## C4B63_7g345 (Transmembrane 9 superfamily member) in Trypanosoma cruzi

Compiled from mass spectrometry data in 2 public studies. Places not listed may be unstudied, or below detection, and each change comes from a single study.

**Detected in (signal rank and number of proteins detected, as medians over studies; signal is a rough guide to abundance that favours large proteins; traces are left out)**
trypomastigotes: rank 550 of 2300 (1 study)
cultured cells: rank 850 of 3200 (1 study)

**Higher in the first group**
cell-derived trypomastigotes vs epimastigotes, in Trypanosoma cruzi Sylvio X10 cell culture-derived trypomastigotes from infected H9-C2 cardiomyocyte cultures vs Trypanosoma cruzi Sylvio X10 epimastigotes from axenic culture: 3.1-fold (n=4)

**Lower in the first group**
metacyclic trypomastigotes vs epimastigotes, in Trypanosoma cruzi Sylvio X10 metacyclic trypomastigotes purified from culture vs Trypanosoma cruzi Sylvio X10 epimastigotes from axenic culture: 3.7-fold (n=4)
amastigotes vs epimastigotes, in Trypanosoma cruzi Sylvio X10 amastigotes purified from infected H9-C2 cardiomyocyte cultures vs Trypanosoma cruzi Sylvio X10 epimastigotes from axenic culture: 4.1-fold (n=4)